Title: trmB – tRNA (guanine-N(7)-)-methyltransferase, Escherichia coli [P0A8I5]

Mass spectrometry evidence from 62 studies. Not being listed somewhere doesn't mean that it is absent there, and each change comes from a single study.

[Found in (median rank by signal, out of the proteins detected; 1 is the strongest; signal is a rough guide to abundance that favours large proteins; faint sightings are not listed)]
- cultured cells (Escherichia coli with Escherichia phage hildybeyeler); rank 650 of 2400 (1 study)
- cultured cells (Escherichia coli with Eggerthella lenta); rank 520 of 1300 (1 study)
- cultured cells (Escherichia coli with Escherichia virus T7); rank 900 of 2700 (1 study)
- cultured cells; rank 740 of 1900 (51 studies, middle half 540 to 880)
- biofilm; rank 1000 of 2100 (2 studies, 760 to 1300)
- cultured cells (Escherichia coli with Piromyces finnis); rank 1000 of 1600 (1 study)
- SNU-C5 cells (Homo sapiens with Escherichia coli); rank 6300 of 9100 (1 study)

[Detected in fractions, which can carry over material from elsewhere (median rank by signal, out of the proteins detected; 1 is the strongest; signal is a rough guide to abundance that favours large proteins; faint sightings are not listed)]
- cultured cells, ribosomes; rank 200 of 660 (1 study)
- cultured cells, soluble high molecular weight fraction; rank 370 of 1800 (1 study)
- cultured cells, soluble fraction; rank 520 of 2100 (1 study)

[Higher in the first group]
- Escherichia coli W3110 Δrha cells carrying a rhamnose-inducible expression vector, grown in LB | periplasmic hGH production (Hbp signal peptide) vs empty vector | quantified only in Hbp-hGH (n=3)
- uropathogenic Escherichia coli CFT073 cells grown in MOPS glucose minimal medium | aerobic vs anaerobic growth, wild type | 2-fold (n=3)
- Escherichia coli K-12 MG1655 cells grown in MOPS glucose minimal medium | aerobic vs anaerobic growth, wild type | 1.5-fold (n=3)
- Escherichia coli K-12 cells growing in LB | 90 min outgrowth vs stationary phase (0 min) | 4.6-fold (n=2)
- human SNU-C5 colorectal cancer cells | EPEC-1 TirAA infection (2 h) vs uninfected | 12-fold (n=2)

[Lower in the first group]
- Escherichia coli K-12 cells | norvaline added vs no addition, editing-deficient IleRS | 1.5-fold (n=4)
- OOPS interphase (protein-RNA adducts) from UV-cross-linked Escherichia coli cells | RNase digestion vs no RNase | 1.5-fold (n=4)
- engineered formatotrophic Escherichia coli K4 strains carrying the mevalonate pathway plasmid | evolved K4Me2 vs K4e parental strain, during mevalonate production | 2.9-fold (n=4)
- soluble fraction of E. coli delta metC cells grown in minimal medium to stationary phase | Resc4 expression vs natural metC expression | 1.6-fold (n=3)

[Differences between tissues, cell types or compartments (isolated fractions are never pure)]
- Escherichia coli cultured cells | outer membrane vesicles vs parent whole bacteria | quantified only in OMVs (n=3)